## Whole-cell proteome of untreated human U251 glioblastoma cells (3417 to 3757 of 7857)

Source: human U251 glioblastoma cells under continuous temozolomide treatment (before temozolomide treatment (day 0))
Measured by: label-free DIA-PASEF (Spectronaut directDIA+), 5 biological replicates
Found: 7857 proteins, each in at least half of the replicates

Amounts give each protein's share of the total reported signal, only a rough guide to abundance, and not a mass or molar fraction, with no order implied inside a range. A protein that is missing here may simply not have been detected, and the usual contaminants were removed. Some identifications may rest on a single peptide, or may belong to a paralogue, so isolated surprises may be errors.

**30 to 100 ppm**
ABCD1
ACSS2
APPL2
B4GALT1
BACC1
BOD1L1
CALB2
CCDC9
CIC
CISD1
COG5
DIAPH2
ECI2
ERI1
ETFDH
INTS7
JADE3
KIF3A
LMO7
LSM14A
MED16
MIA3
MRPL14
MTOR
MYO9B
NTPCR
NUCB2
NUDT4
ORC6
OSBPL9
PCNT
PHF2
PHLDB1
PPFIA3
PPP4R3A
RACGAP1
REEP4
RIPK2
RPP38
RYBP
SELENOO
SIRPA
SLC35A4
STRN3
SUPT20H
TARS2
TOMM20
TRMT61A
TTC27
TXNL4B
UPP1
USP11
WASF2
ZNF598

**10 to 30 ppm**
AATF
ABCB10
ABCC1
ABRAXAS2
ABT1
ACSF3
ACYP1
AFAP1
AGO2
AIMP2
AKAP13
AKAP8
AKAP8L
AMFR
ANAPC1
ANKFY1
ANKRD46
ANKS1A
ANP32E
ANTXR1
ARAP1
ARFGAP1
ARHGAP35
ARHGEF12
ARIH2
ARL6IP4
ARSA
ASAP3
ASCC1
ATAD2
ATP11C
ATP5MJ
ATP6V0C
ATXN10
AUP1
BANF1
BAZ2A
BCL2L13
BCR
BICD1
BPTF
BSCL2
BUD13
CAMK1D
CASP8
CCDC134
CCDC22
CCDC25
CCZ1B/CCZ1
CENPH
CEP41
CHAMP1
CHCHD4
CHM
CHML
CHMP2B
CLP1
CLU
CNOT10
CNOT4
CNOT7
CNTNAP1
CRLF3
CRNKL1
CSNK1D
CSNK1G3
CSTF2T
CTSC
CTSL
CTU2
CWC22
CYLD
DAGLB
DAXX
DENND10
DERPC
DHPS
DIMT1
DNAJB12
DNAJC10
DNAJC21
DNPH1
DPH2
DYNLL2
EPB41L1
EPHB3
ERICH6B
EXOC2
FAM168A
FANCI
FAT1
FBXL6
FOXRED2
FRYL
GABARAPL2
GAR1
GATC
GCAT
GINS4
GLA
GMPPA
GNAI1
GNPAT
GNPNAT1
GOLGA3
GOLT1B
GRAP
HAGH
HARS2
HAUS8
HAX1
HEATR5B
HECTD3
HECTD4
HELLS
HMGCL
HTT
IDH3G
IFT27
IFT88
IGSF8
IMPA2
INPP5K
IQGAP2
ISCA1
ITGA6
ITPK1
KHDRBS3
KIAA1671
KIF15
KIF22
KLHL9
KMT2A
KMT2C
KPNA4
LAMTOR3
LDLR
LGMN
LMO4
LSM14B
LZTR1
MAD2L2
MAP3K20
MAPRE2
MCAT
METTL3
MFN2
MPHOSPH10
MPP1
MRPL19
MRPL28
MRPL34
MRPL46
MRPS33
MTCL1
MTG1
MTR
MYH14
MYO1E
NBAS
NCDN
NELFA
NEMP1
NF2
NME2P1
NOVA1
NRF1
NSD2
NT5C3A
NT5DC2
NUDT14
OBSL1
ORC3
OSTC
P3H4
PANK2
PARD3
PCYT2
PDCD6
PDXP
PHF10
PHKA1
PIGU
PIK3C3
POLE
POLR3A
PPIL3
PPIP5K2
PPM1F
PPP1R10
PSMB10
PSMG4
PTPRG
PTTG1IP
PTTG2
PUS1
PXMP2
PYCR3
RAB11FIP5
RAB23
RAB5B
RABGGTA
RAF1
RASA1
RB1CC1
RBFOX2
RBM15B
RBM42
RBMXL1
REXO4
RIC8B
RIOK1
RMDN3
RNF31
ROR1
RPF2
RPP21
RPRD2
RPS6KA1
RRAGB/RRAGA
RRP1
RUFY2
RUSF1
S100A4
SAC3D1
SCAF1
SCAF11
SCAF8
SEMA4C
SERF2
SIRT2
SLC25A15
SLC27A1
SLC30A6
SLC35F2
SLC5A3
SMAD5
SMARCD3
SMC5
SNF8
SNX15
SNX7
SP3
SPTBN2
STAM
STARD7
STX4
STX6
SUDS3
SZRD1
TDG
TERF2
TFEB
TIMP1
TM7SF3
TMEM160
TMEM192
TMEM70
TMF1
TOM1
TOR3A
TP53I3
TRAM1
TRIM26
TRIM4
TRIP11
TSPAN6
TTI1
TXNRD2
UBE3A
UNK
USP19
VHL
WDR41
WDR48
WIZ
XPNPEP3
YIF1A
YIF1B
YJU2B
ZBED1
ZBTB8OS
ZDHHC5
ZFP36L1
ZMAT2
ZMYND8
ZNF512